# Protein abundance in roots of untreated hydroponically grown maize (rows 1–318 of 956)

Roots were harvested from maize plants grown in hydroponic solution without added pollutants. They served as the controls in a study of plants exposed to a mixture of eleven per- and polyfluorinated alkyl substances (PFAS), persistent industrial chemicals that plants can take up from water. Roots were collected at the same time point as the treated plants, eight days after treatment began.

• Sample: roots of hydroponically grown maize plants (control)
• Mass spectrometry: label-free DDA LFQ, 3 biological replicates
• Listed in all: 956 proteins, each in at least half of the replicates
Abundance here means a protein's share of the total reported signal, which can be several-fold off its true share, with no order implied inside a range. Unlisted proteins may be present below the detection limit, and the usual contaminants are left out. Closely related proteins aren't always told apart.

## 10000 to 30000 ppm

| id | accession | description |
| --- | --- | --- |
| atp1-a2 | Q6R987 | ATP synthase subunit alpha |
| B6THU9 | B6THU9 | Peroxidase |
| C0P848 | C0P848 | Formate dehydrogenase, mitochondrial |
| C0PHR4 | C0PHR4 | Adenosylhomocysteinase |
| COMT | Q06509 | Caffeic acid 3-O-methyltransferase |
| ENO1 | P26301 | Enolase 1 |
| FRK2 | Q6XZ78 | Fructokinase-2 |
| GAPC2 | Q09054 | Glyceraldehyde-3-phosphate dehydrogenase 2, cytosolic |
| GAPC3 | Q43247 | Glyceraldehyde-3-phosphate dehydrogenase 3, cytosolic |
| LOC542464 | B4FHG3 | Peroxidase |
| TIF5A | P80639 | Eukaryotic translation initiation factor 5A |
| ZEAMMB73_Zm00001d014030 | Q08062 | Malate dehydrogenase, cytoplasmic |
| ZEAMMB73_Zm00001d022421 | B4FUK7 | Hydroxyproline-rich glycoprotein family protein |
| ZEAMMB73_Zm00001d028998 | A0A1D6K1B9 | Hydroxyproline-rich glycoprotein family protein |

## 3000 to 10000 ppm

| id | accession | protein |
| --- | --- | --- |
| A0A1D6HWM1 | A0A1D6HWM1 | Calreticulin |
| A0A1D6J0S0 | A0A1D6J0S0 | Monodehydroascorbate reductase 5 mitochondrial |
| A0A1D6PUL3 | A0A1D6PUL3 | Aconitate hydratase |
| ADH1 | P00333 | Alcohol dehydrogenase 1 |
| adh1F | Q5GA18 | Cystathionine beta synthase domain protein1 |
| B4F9G1 | B4F9G1 | Aspartate aminotransferase |
| B4FAD9 | B4FAD9 | UTP--glucose-1-phosphate uridylyltransferase |
| B4FDT0 | B4FDT0 | 40S ribosomal protein S20 |
| B4G043 | B4G043 | Ferredoxin--NADP reductase, chloroplastic |
| B4G1P4 | B4G1P4 | GTP-binding nuclear protein |
| B4G1R4 | B4G1R4 | Peroxidase |
| B6TH57 | B6TH57 | Succinate--CoA ligase |
| B6THA1 | B6THA1 | Glutaredoxin homolog1 |
| B6UHI4 | B6UHI4 | Vacuolar proton pump subunit B |
| BX9 | B4G072 | DIMBOA UDP-glucosyltransferase BX9 |
| C0HHU2 | C0HHU2 | 23-bisphosphoglycerate-independent phosphoglycerate mutase 1 |
| C0P5Y3 | C0P5Y3 | 5-methyltetrahydropteroyltriglutamate--homocysteine methyltransferase 1 |
| C4J639 | C4J639 | Cysteine protease 1 |
| CAD | O24562 | Probable cinnamyl alcohol dehydrogenase |
| D7NLB3 | D7NLB3 | Peroxidase |
| ENO2 | P42895 | Enolase 2 |
| FRK1 | Q6XZ79 | Fructokinase-1 |
| GAPC1 | P08735 | Glyceraldehyde-3-phosphate dehydrogenase 1, cytosolic |
| GLN6 | P38559 | Glutamine synthetase root isozyme 1 |
| GLU1 | P49235 | 4-hydroxy-7-methoxy-3-oxo-3,4-dihydro-2H-1,4-benzoxazin-2-yl glucoside beta-D-glucosidase 1, chloroplastic |
| K7VGZ6 | K7VGZ6 | 40S ribosomal protein SA |
| LOC100191540 | B4F957 | Glycine-rich protein |
| LOC100192117 | Q29SB6 | Pathogenesis-related protein 10 |
| LOC100193733 | B4FG39 | Peroxidase |
| LOC100194034 | B4FH68 | Peroxidase |
| LOC100273935 | B4FY73 | Germin-like protein |
| LOC100274579 | B4G0K4 | Phosphoglycerate kinase |
| LOC100283392 | B4FN24 | Peroxiredoxin |
| LOC100283778 | B6SIF0 | Glycine-rich RNA-binding protein 2 |
| LOC100284817 | B4FRI1 | Phosphoserine aminotransferase |
| LOC100857032 | C0PLI2 | Cold shock protein 2 |
| LOC103648195 | A0A1D6F844 | NAD(P)-binding Rossmann-fold superfamily protein |
| LOC103654203 | K7U9N2 | Putative subtilase family protein |
| LOC542505 | A0A1D6LYW3 | Peroxidase |
| ndpk1 | B4FK49 | Nucleoside diphosphate kinase 1 |
| P08440 | P08440 | Fructose-bisphosphate aldolase, cytoplasmic isozyme |
| P12863 | P12863 | Triosephosphate isomerase, cytosolic |
| P80608 | P80608 | Cysteine synthase |
| PAL1 | Q8VXG7 | Phenylalanine/tyrosine ammonia-lyase |
| PDI | P52588 | Protein disulfide-isomerase |
| PER1 | A5H8G4 | Peroxidase 1 |
| Q9ZT66 | Q9ZT66 | Endo-1,3;1,4-beta-D-glucanase |
| RPS8 | Q08069 | Small ribosomal subunit protein eS8 |
| SUS1 | P49036 | Sucrose synthase 2 |
| ZEAMMB73_Zm00001d002899 | A0A1D6E530 | Peroxidase |
| ZEAMMB73_Zm00001d003712 | A0A1D6EB22 | Abscisic acid stress ripening3 |
| ZEAMMB73_Zm00001d017271 | B4FFH8 | Adenosine kinase 2 |
| ZEAMMB73_Zm00001d018370 | A0A1D6HN61 | Leucine aminopeptidase 2 chloroplastic |
| ZEAMMB73_Zm00001d019221 | A0A1D6HW85 | Nitrile-specifier protein 1 |
| ZEAMMB73_Zm00001d022513 | B6SLK4 | Elongation factor 1-beta |
| ZEAMMB73_Zm00001d025258 | A0A1D6J5X9 | Dihydrolipoyllysine-residue succinyltransferase component of 2-oxoglutarate dehydrogenase complex |
| ZEAMMB73_Zm00001d029558 | A0A1D6K5Y8 | Pathogenesis-related protein 1 |
| ZEAMMB73_Zm00001d030199 | A0A1D6KAW3 | Peroxidase |
| ZEAMMB73_Zm00001d037573 | A0A1D6LZ57 | USP family protein |
| ZEAMMB73_Zm00001d040581 | C0P4S1 | Peroxidase |
| ZEAMMB73_Zm00001d045451 | Q7SIC9 | Transketolase, chloroplastic |
| ZEAMMB73_Zm00001d049187 | K7TVZ1 | 6-phosphogluconate dehydrogenase, decarboxylating |
| ZEAMMB73_Zm00001d049234 | K7TSD2 | Serine hydroxymethyltransferase |

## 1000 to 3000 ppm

| id | accession | protein |
| --- | --- | --- |
| A0A096RRR4 | A0A096RRR4 | 60S ribosomal protein L3-1 |
| A0A1D6FQ36 | A0A1D6FQ36 | Guanosine nucleotide diphosphate dissociation inhibitor |
| A0A1D6FWR5 | A0A1D6FWR5 | Nucleosome assembly protein 1 |
| A0A1D6H1J8 | A0A1D6H1J8 | Glyceraldehyde-3-phosphate dehydrogenase |
| A0A1D6HP40 | A0A1D6HP40 | Glutathione reductase cytosolic |
| A0A1D6I2X6 | A0A1D6I2X6 | Voltage-dependent anion channel protein1b |
| A0A1D6JFG4 | A0A1D6JFG4 | Beta-D-xylosidase 4 |
| A0A1D6JMZ9 | A0A1D6JMZ9 | Aconitate hydratase |
| A0A1D6KE00 | A0A1D6KE00 | Thaumatin-like protein |
| A0A1D6KGN2 | A0A1D6KGN2 | Copper transport protein ATX1 |
| A0A1D6L3U6 | A0A1D6L3U6 | Aluminum induced protein with YGL and LRDR motifs |
| A0A1D6MSE3 | A0A1D6MSE3 | Dihydrolipoyl dehydrogenase |
| A0A1D6NL28 | A0A1D6NL28 | Aldehyde dehydrogenase3 |
| A0A1D6NY68 | A0A1D6NY68 | Ubiquitin receptor RAD23c |
| A0A1D6PJL0 | A0A1D6PJL0 | Aconitate hydratase |
| ANT2/ANT1 | P12857 | ADP,ATP carrier protein 2, mitochondrial |
| ATPB | P19023 | ATP synthase subunit beta, mitochondrial |
| B4F8M8 | B4F8M8 | Exoglucanase1 |
| B4F989 | B4F989 | Actin-7 |
| B4F9K0 | B4F9K0 | Late embryogenesis abundant protein group 2 |
| B4F9R4 | B4F9R4 | 60S ribosomal protein L2 |
| B4FBK8 | B4FBK8 | 3-ketoacyl-CoA thiolase 2 peroxisomal |
| B4FBP0 | B4FBP0 | T-complex protein 1 subunit eta |
| B4FC92 | B4FC92 | Nuclear transport factor 2 |
| B4FG22 | B4FG22 | 40S ribosomal protein S25 |
| B4FHX3 | B4FHX3 | 60S ribosomal protein L23 |
| B4FSV6 | B4FSV6 | 6-phosphogluconate dehydrogenase, decarboxylating |
| B4FSZ7 | B4FSZ7 | Putative mitochondrial-processing peptidase subunit alpha-2 chloroplastic/mitochondrial |
| B4FUR6 | B4FUR6 | Glycine cleavage system H protein |
| B4FYR2 | B4FYR2 | 60S ribosomal protein L28 |
| B4FZU8 | B4FZU8 | Malate dehydrogenase |
| B4G031 | B4G031 | Ascorbate peroxidase2 |
| B4G0F3 | B4G0F3 | Probable bifunctional methylthioribulose-1-phosphate dehydratase/enolase-phosphatase E1 |
| B6SK03 | B6SK03 | Ubiquitin-conjugating enzyme E2 variant 1C |
| B6SKN3 | B6SKN3 | 1,2-dihydroxy-3-keto-5-methylthiopentene dioxygenase |
| B6SMQ5 | B6SMQ5 | Triose phosphate isomerase5 |
| B6SSB6 | B6SSB6 | Eukaryotic translation initiation factor 3 subunit I |
| B6TCK3 | B6TCK3 | NADH-cytochrome b5 reductase |
| B6TIP7 | B6TIP7 | Peptidyl-prolyl cis-trans isomerase |
| B6TM55 | B6TM55 | APx1-Cytosolic Ascorbate Peroxidase |
| B6TQ08 | B6TQ08 | Actin-1 |
| B6TRL2 | B6TRL2 | Brain acid soluble protein 1 |
| B6TS21 | B6TS21 | Succinate--CoA ligase |
| B6UHJ4 | B6UHJ4 | Elongation factor 1-alpha |
| B6UIJ6 | B6UIJ6 | 60S ribosomal protein L13 |
| B7ZZ42 | B7ZZ42 | Heat shock 70 kDa protein 3 |
| B8A372 | B8A372 | Succinate dehydrogenase [ubiquinone] flavoprotein subunit, mitochondrial |
| C0HHC4 | C0HHC4 | Nucleoside diphosphate kinase |
| C0PAJ0 | C0PAJ0 | ADP-ribosylation factor A1F |
| C0PD27 | C0PD27 | Isocitrate dehydrogenase |
| C0PDA6 | C0PDA6 | Fumarate hydratase 1 mitochondrial |
| CALM1 | P41040 | Calmodulin |
| CAT1 | P18122 | Catalase isozyme 1 |
| CCP1 | Q10716 | Cysteine proteinase 1 |
| CCP2 | Q10717 | Cysteine proteinase 2 |
| cl2-1 | Q84TL7 | Legumin-like protein |
| CYP | P21569 | Peptidyl-prolyl cis-trans isomerase |
| expB7 | Q94KS7 | Beta-expansin 7 |
| GDH1 | Q43260 | Glutamate dehydrogenase |
| GLN4 | P38561 | Glutamine synthetase root isozyme 3 |
| GST3 | P04907 | Glutathione S-transferase 3 |
| H4/H4C7 | Q41811 | Histone H4.3 |
| IDI2 | B6TZD1 | Methylthioribose-1-phosphate isomerase |
| K7TT73 | K7TT73 | 40S ribosomal protein S3-1 |
| K7URF5 | K7URF5 | Germin-like protein |
| K7UY19 | K7UY19 | Fructose-bisphosphate aldolase |
| K7VC35 | K7VC35 | S-adenosylmethionine synthase |
| LOC100191824 | B4FAB0 | Cupredoxin superfamily protein |
| LOC100192106 | B4FBC9 | Patellin-1 |
| LOC100192778 | B4FCK9 | 60S ribosomal protein L22-2 |
| LOC100194360 | B4FIE9 | S-adenosylmethionine synthase |
| LOC100216946 | B4FKM1 | Guanine nucleotide-binding protein beta subunit-like protein |
| LOC100272913 | B4FWP0 | Fructose-bisphosphate aldolase |
| LOC100274265 | B4FZU9 | Dihydropyrimidine dehydrogenase (NADP(+)) chloroplastic |
| LOC100274292 | B4G019 | Hydroxyproline-rich glycoprotein family protein |
| LOC100276151 | B6T5U0 | F1F0-ATPase inhibitor protein |
| LOC100276245 | C0HHA6 | Peroxidase |
| LOC100278648 | B4G1V7 | Nodulin-related protein 1 |
| LOC100279332 | B6TQ06 | Aminomethyltransferase |
| LOC100279549 | B6T9P0 | UDP-glucose 6-dehydrogenase |
| LOC100279940 | B8A0S8 | Eukaryotic aspartyl protease family protein |
| LOC100280585 | B6SJ21 | Guanine nucleotide-binding protein beta subunit-like protein |
| LOC100281701 | B6SXW8 | RuBisCO large subunit-binding protein subunit alpha |
| LOC100282124 | B6T3V1 | Peroxidase |
| LOC100282706 | B6TAJ3 | Proteasome subunit alpha type |
| LOC100282986 | K7WGQ3 | Multiple organellar RNA editing factor 8 chloroplastic/mitochondrial |
| LOC100283536 | C0PDB6 | HXXXD-type acyl-transferase family protein |
| LOC100283974 | B6TNR8 | 40S ribosomal protein S2 |
| LOC100286319 | B6UHQ8 | Blue copper protein |
| LOC100286357 | B4G0Z5 | 60S ribosomal protein L27a-3 |
| LOC100382844 | C0PB60 | Gamma carbonic anhydrase 2 mitochondrial |
| LOC100384793 | A0A1D6IJP9 | Alanine aminotransferase9 |
| LOC100501585 | C4J4E4 | Monodehydroascorbate reductase homolog1 |
| LOC103634525 | A0A1D6JZU3 | Pathogenesis-related protein 10 |
| LOC103635254 | K7VCN5 | Peroxidase |
| LOC103650330 | A0A1D6MUQ1 | Beta-glucosidase 17 |
| LOC541699 | A0A1D6N1Z8 | 6-phosphogluconate dehydrogenase, decarboxylating |
| LOC541946 | K7TIN2 | Glycine cleavage system P protein |
| MNB1B | P27347 | DNA-binding protein MNB1B |
| P30792 | P30792 | 2,3-bisphosphoglycerate-independent phosphoglycerate mutase |
| P49087 | P49087 | V-type proton ATPase catalytic subunit A |
| PER70 | A5H452 | Peroxidase 70 |
| PIP2-1 | Q84RL7 | Aquaporin PIP2-1 |
| POD1 | B6U9S6 | APx1-Cytosolic Ascorbate Peroxidase |
| PRO5/PRO4 | Q9FR39 | Profilin-5 |
| PURA | O24578 | Adenylosuccinate synthetase, chloroplastic |
| Q9SE94 | Q9SE94 | Methylenetetrahydrofolate reductase (NADH) 1 |
| Q9SWR9 | Q9SWR9 | Acetyltransferase component of pyruvate dehydrogenase complex |
| Q9ZQX9 | Q9ZQX9 | 40S ribosomal protein S27 |
| RAB15 | P10979 | Glycine-rich RNA-binding, abscisic acid-inducible protein |
| RP-P0 | O24573 | Large ribosomal subunit protein uL10 |
| RPP3A | O24413 | Large ribosomal subunit protein P3 |
| RPS11 | P25460 | Small ribosomal subunit protein uS17 |
| RPS20 | Q08068 | Small ribosomal subunit protein uS10 |
| RPS21 | Q41852 | Small ribosomal subunit protein eS21 |
| rps6-2 | Q9FYS0 | 40S ribosomal protein S6 |
| SH-1 | P04712 | Sucrose synthase 1 |
| SODCC.2/SODCC.3 | P23346 | Superoxide dismutase [Cu-Zn] 4AP |
| TCTP | Q8H6A5 | Translationally-controlled tumor protein homolog |
| TUBA2/TUBA1 | P14641 | Tubulin alpha-2 chain |
| TUBB7 | Q41784 | Tubulin beta-7 chain |
| vdac2 | Q9SPD7 | Outer mitochondrial membrane protein porin |
| ZEAMMB73_Zm00001d006036 | C4JBB8 | Heat shock 70 kDa protein 9 mitochondrial |
| ZEAMMB73_Zm00001d007884 | A0A1D6F9G8 | MD-2-related lipid recognition domain-containing protein / ML domain-containing protein |
| ZEAMMB73_Zm00001d008377 | K7UXK5 | Putative alcohol dehydrogenase superfamily protein |
| ZEAMMB73_Zm00001d008619 | K7UUB0 | Triose phosphate isomerase3 |
| ZEAMMB73_Zm00001d009138 | A0A1D6FHV4 | Peroxidase |
| ZEAMMB73_Zm00001d009567 | K7VT58 | Fasciclin-like arabinogalactan protein 7 |
| ZEAMMB73_Zm00001d016185 | A0A1D6H658 | Peroxidase |
| ZEAMMB73_Zm00001d016691 | B6SQL3 | Copper transport protein CCH |
| ZEAMMB73_Zm00001d018409 | A0A1D6HNL5 | 26S protease regulatory subunit 6A homolog A |
| ZEAMMB73_Zm00001d020401 | A0A1D6I3Z8 | Putative cinnamyl alcohol dehydrogenase 6 |
| ZEAMMB73_Zm00001d020696 | A0A1D6I5Q5 | Aspartate aminotransferase |
| ZEAMMB73_Zm00001d021615 | A0A1D6ICV7 | Cathepsin B-like cysteine proteinase 3 |
| ZEAMMB73_Zm00001d022277 | A0A1D6IKV5 | TolB protein-related |
| ZEAMMB73_Zm00001d024245 | A0A1D6IYD6 | Glyoxylase1 |
| ZEAMMB73_Zm00001d026573 | A0A1D6JHK7 | Methylthioribose kinase |
| ZEAMMB73_Zm00001d027896 | C0PFK3 | Proteasome subunit alpha type |
| ZEAMMB73_Zm00001d029393 | B4FCQ4 | Cytochrome c oxidase subunit |
| ZEAMMB73_Zm00001d030009 | A0A1D6K8X4 | Haloacid dehalogenase-like hydrolase domain-containing protein Sgpp |
| ZEAMMB73_Zm00001d030346 | A0A1D6KC46 | Hsp20/alpha crystallin family protein |
| ZEAMMB73_Zm00001d030698 | B6SIR7 | Uncharacterized protein |
| ZEAMMB73_Zm00001d030895 | B4FS03 | Adenine phosphoribosyltransferase 1 chloroplastic |
| ZEAMMB73_Zm00001d031168 | B6STA5 | Glycine-rich RNA-binding protein 2 |
| ZEAMMB73_Zm00001d031569 | A0A1D6KJP4 | Peptidylprolyl isomerase |
| ZEAMMB73_Zm00001d031621 | A0A1D6KJW6 | 5-methylthioadenosine/S-adenosylhomocysteine nucleosidase 2 |
| ZEAMMB73_Zm00001d041119 | A0A1D6MUF2 | Heat shock 70 kDa protein 6 chloroplastic |
| ZEAMMB73_Zm00001d045577 | C4JBF5 | 60S ribosomal protein L9-1 |
| ZEAMMB73_Zm00001d046682 | K7VFF7 | Peroxiredoxin |
| ZEAMMB73_Zm00001d047282 | A0A1D6P8A0 | Protein SPIRAL1 |
| ZEAMMB73_Zm00001d047893 | K7VNE0 | Phosphoenolpyruvate carboxykinase homolog2 |
| ZEAMMB73_Zm00001d048102 | K7VKM2 | Peptidase beta subunit |

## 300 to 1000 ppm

| id | protein id | protein |
| --- | --- | --- |
| A0A1D6DU94 | A0A1D6DU94 | Ubiquitin-conjugating enzyme E2 11 |
| A0A1D6ES19 | A0A1D6ES19 | Heat shock protein 90-2 |
| A0A1D6F974 | A0A1D6F974 | Bifunctional inhibitor/lipid-transfer protein/seed storage 2S albumin superfamily protein |
| A0A1D6HME8 | A0A1D6HME8 | 26S protease regulatory subunit 7 homolog A |
| A0A1D6JWK4 | A0A1D6JWK4 | Beta-galactosidase |
| A0A1D6K4M8 | A0A1D6K4M8 | Non-specific lipid transfer protein-like 1 |
| A0A1D6MQ88 | A0A1D6MQ88 | 26S proteasome non-ATPase regulatory subunit 14-like protein |
| A0A1D6N4X3 | A0A1D6N4X3 | 60S ribosomal protein L5-1 homolog a |
| A0A1D6NYF1 | A0A1D6NYF1 | Restorer of fertility2 |
| A0A1D6PYC3 | A0A1D6PYC3 | Nascent polypeptide-associated complex subunit alpha-like protein 3 |
| A0A1D6PZ67 | A0A1D6PZ67 | Enoyl-[acyl-carrier-protein] reductase |
| A0A1D6QMP3 | A0A1D6QMP3 | Nuclear speckle RNA-binding protein A |
| ADH2 | P04707 | Alcohol dehydrogenase 2 |
| B4F848 | B4F848 | 20 kDa chaperonin chloroplastic |
| B4F8K1 | B4F8K1 | 60S ribosomal protein L7-2 |
| B4FDY6 | B4FDY6 | Proteasome subunit alpha type |
| B4FJF0 | B4FJF0 | Clathrin light chain |
| B4FQM2 | B4FQM2 | Pyrophosphate--fructose 6-phosphate 1-phosphotransferase subunit beta |
| B4FRU4 | B4FRU4 | 26S proteasome non-ATPase regulatory subunit 4-like protein |
| B4FUH2 | B4FUH2 | Aspartate aminotransferase |
| B4FVB2 | B4FVB2 | Elongation factor Tu |
| B4FWX5 | B4FWX5 | Dihydroxy-acid dehydratase chloroplastic |
| B4G137 | B4G137 | Ankyrin repeat domain-containing protein 2A |
| B4G1B0 | B4G1B0 | Remorin |
| B6SHY8 | B6SHY8 | 40S ribosomal protein S12 |
| B6SIC6 | B6SIC6 | Putative ubiquitin-conjugating enzyme family |
| B6SJB0 | B6SJB0 | 60S ribosomal protein L31 |
| B6TJ93 | B6TJ93 | 40S ribosomal protein S15a |
| B6TJM1 | B6TJM1 | Isocitrate dehydrogenase |
| B6TPG2 | B6TPG2 | 60S ribosomal protein L26-1 |
| B6UFQ0 | B6UFQ0 | Proteasome subunit alpha type |
| B6UG10 | B6UG10 | 40S ribosomal protein S3a |
| C0P2E2 | C0P2E2 | 60S ribosomal protein L21-1 |
| C0P4T2 | C0P4T2 | Patellin-1 |
| C0PD84 | C0PD84 | Aspartyl protease AED1 |
| C0PM74 | C0PM74 | Adenylate kinase 4 |
| EF1A | Q41803 | Elongation factor 1-alpha |
| FDX6 | P94044 | Ferredoxin-6, chloroplastic |
| GST1 | P12653 | Glutathione S-transferase 1 |
| HMGIY2 | Q9FYS5 | HMG-Y-related protein A |
| K7V763 | K7V763 | Cytochrome c oxidase subunit 5b-2 mitochondrial |
| LOC100192072 | B4FB81 | Fasciclin-like arabinogalactan protein 6 |
| LOC100192102 | B4FBC2 | GDP-mannose 35-epimerase |
| LOC100193695 | B4FFZ2 | Ketol-acid reductoisomerase |
| LOC100193705 | A0A1D6KCZ2 | Alanine aminotransferase 2 mitochondrial |
| LOC100217011 | B4FBH0 | Peroxidase |
| LOC100273297 | Q6JAH6 | Glutathione peroxidase |
| LOC100277743 | K7VXF0 | Triacylglycerol lipase-like 1 |
| LOC100280580 | B4FPD1 | Membrane steroid-binding protein 1 |
| LOC100281999 | B6T2C6 | Peptide-methionine (R)-S-oxide reductase |
| LOC100282067 | B6T329 | Endonuclease 2 |
| LOC100282651 | K7U5W7 | Wound/stress protein |
| LOC100282847 | B7ZYX8 | UDP-glucose 6-dehydrogenase |
| LOC100283145 | C4JAE0 | Glycine-rich RNA-binding protein RZ1A |
| LOC100283919 | B6TN41 | 4-hydroxy-4-methyl-2-oxoglutarate aldolase |
| LOC100285357 | C0HGE1 | Extensin-like protein |
| LOC100286245 | A0A096UAZ3 | 3-isopropylmalate dehydratase small subunit 2 |
| LOC541829 | B4FV03 | Glutathione transferase11 |
| LOC542519 | Q5XLE1 | Peptidylprolyl isomerase |
| O80413 | O80413 | Mitochondrial phosphate transporter |
| pdc3 | Q8S4W9 | Pyruvate decarboxylase |
| PIP1-5 | Q9AR14 | Aquaporin PIP1-5 |
| PIP2-4/PIP2-3 | Q9ATM6 | Aquaporin PIP2-4 |
| PIP2-5 | Q9XF58 | Aquaporin PIP2-5 |
| PYL2 | K7WBY4 | Abscisic acid receptor PYR1 |
| RPL10 | P45633 | Large ribosomal subunit protein uL16 |
| RPL17 | O48557 | Large ribosomal subunit protein uL22 |
| SIR | O23813 | Sulfite reductase [ferredoxin], chloroplastic |
| SODA.3/SODA.4/SODA.1/… | P41980 | Superoxide dismutase [Mn] 3.4, mitochondrial |
| TUBB5/TUBB8/TUBB2 | Q43697 | Tubulin beta-5 chain |
| ZEAMMB73_Zm00001d002325 | A0A1D6DZK4 | Uncharacterized protein |
| ZEAMMB73_Zm00001d009127 | A0A1D6FHT8 | ATP-citrate synthase beta chain protein 2 |
| ZEAMMB73_Zm00001d012607 | B4FWD0 | NAD(P)H dehydrogenase (Quinone) FQR1 |
| ZEAMMB73_Zm00001d012820 | A0A1D6GCZ1 | Outer envelope pore protein 24A chloroplastic |
| ZEAMMB73_Zm00001d017095 | A0A1D6HC37 | High-affinity nitrate transporter |
| ZEAMMB73_Zm00001d017833 | B6TXX0 | Ribose-phosphate pyrophosphokinase 4 |
| ZEAMMB73_Zm00001d018621 | A0A1D6HQR0 | Uclacyanin-2 |
| ZEAMMB73_Zm00001d022228 | A0A1D6IKH3 | Ribonuclease 1 |
| ZEAMMB73_Zm00001d022457 | A0A1D6IMZ9 | Peroxidase |
| ZEAMMB73_Zm00001d028477 | A0A1D6JWL2 | Chorismate synthase |
| ZEAMMB73_Zm00001d035948 | B6SHY0 | ATOZI1 |
| ZEAMMB73_Zm00001d036541 | A0A1D6LPA2 | Insect resistance2 |
| ZEAMMB73_Zm00001d038163 | A0A1D6M422 | Pyruvate orthophosphate dikinase1 |
| ZEAMMB73_Zm00001d040399 | B6SIU4 | Peroxidase |
| ZEAMMB73_Zm00001d042022 | A0A1D6N0K3 | Peroxidase |
| ZEAMMB73_Zm00001d043195 | A0A1D6N9H5 | Metacaspase-6 |
| ZEAMMB73_Zm00001d046583 | B6T522 | 40S ribosomal protein S14 |
| ZEAMMB73_Zm00001d047117 | Q01595 | Cortical cell-delineating protein |
| ZEAMMB73_Zm00001d047477 | A0A1D6PAA6 | Nascent polypeptide-associated complex alpha subunit-like protein |

Glycolytic enzymes such as cytosolic glyceraldehyde-3-phosphate dehydrogenase, enolase and triosephosphate isomerase rank near the top, together with cytosolic malate dehydrogenase. Much of the remainder reflects the root cell wall and its defences: enzymes of phenylpropanoid and lignin synthesis (caffeic acid O-methyltransferase, phenylalanine ammonia-lyase, cinnamyl alcohol dehydrogenase), several class III peroxidases and hydroxyproline-rich glycoproteins. The maize beta-glucosidase that releases defensive benzoxazinoids is also prominent, along with the root isozyme of glutamine synthetase.